== ZBED6 (Zinc finger BED domain-containing protein 6), Homo sapiens ==

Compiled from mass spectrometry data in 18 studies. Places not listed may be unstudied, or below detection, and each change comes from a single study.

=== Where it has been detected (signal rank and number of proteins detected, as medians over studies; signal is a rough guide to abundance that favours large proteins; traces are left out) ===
- D283 Med cells — rank 4200 of 9600 (1 study)
- cultured breast cell line — rank 4100 of 6900 (1 study)
- BT-474 cells — rank 5300 of 7700 (2 studies, 3800 to 6800)
- MCF7 cells — rank 6000 of 8900 (1 study)

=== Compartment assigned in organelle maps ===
- nucleus — NCI-H1568 cells, NCI-H1975 cells, NCI-H2009 cells, NCI-H727 cells

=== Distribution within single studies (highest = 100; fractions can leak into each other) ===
- MCF7 cells 100, SK-BR-3 cells 87, HCC70 cells 69, LCC2 cells 68, down to BT-549 cells 37
- MOLT-13 cells 100, MHH-CALL-3 cells 93, COG-LL-355h cells 93, COG-LL-319h cells 92, down to PEER cells 35

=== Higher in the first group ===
- cultured human cells (FamB set); Torin plus CK2 inhibitor vs Torin alone: 1.7× (n=4)
- embryoid bodies differentiated from human HS980 embryonic stem cells vs human HS980 embryonic stem cells; embryoid body differentiation vs undifferentiated stem cells: 1.4× (n=3)
- human IMR90 lung fibroblasts; 8 uM Bortezomib (4 h) vs untreated, senescent cells: 1.5× (n=4)
- H9 human embryonic stem cells differentiating into induced neurons by NGN2 induction; day 1 vs day 0 of neuronal differentiation: 1.5× (n=2)
- H9 human embryonic stem cells differentiating into induced neurons by NGN2 induction; day 2 vs day 0 of neuronal differentiation: 1.8× (n=2)
- H9 human embryonic stem cells differentiating into induced neurons by NGN2 induction; day 4 vs day 0 of neuronal differentiation: 2.9× (n=2)
- H9 human embryonic stem cells differentiating into induced neurons by NGN2 induction; day 6 vs day 0 of neuronal differentiation: 2.7× (n=2); this study has 3 more such comparisons
- human induced pluripotent stem cells differentiated into keratinocytes in culture; day 17 of differentiation vs day 0: quantified only in Day 17 (n=5)

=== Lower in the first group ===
- human Calu-3 lung adenocarcinoma cells; alpha variant SARS-CoV-2 (7 days) vs not infected: 1.3× (n=3)
- human SH-SY5Y neuroblastoma cells; differentiated vs undifferentiated, wild type: quantified only in Undiff WT (n=3)
- PMA-differentiated human THP-1 macrophages; MVA infection (12 h) vs mock-infected (12 h): 2.5× (n=2)
- PMA-differentiated human THP-1 macrophages; MVA infection with cytosine arabinoside (12 h) vs mock-infected (12 h): 2.5× (n=2)
- PMA-differentiated human THP-1 macrophages; heat-inactivated MVA (12 h) vs mock-infected (12 h): 1.4× (n=2)

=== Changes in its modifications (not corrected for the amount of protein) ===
- S381 phosphorylation (P86452): human ACHN kidney cancer cells with RICTOR shRNA vs human ACHN kidney cancer cells with scrambled shRNA; RICTOR shRNA vs scrambled shRNA, both not irradiated: 18× lower (n=4)
- S381 phosphorylation (P86452): human retinal pigment epithelial cells; okadaic acid vs untreated: 1.4× lower (n=3)
- Y145 phosphorylation (P86452): human BT-474 cells; 10% serum (10 min) vs untreated: 13× lower (n=4)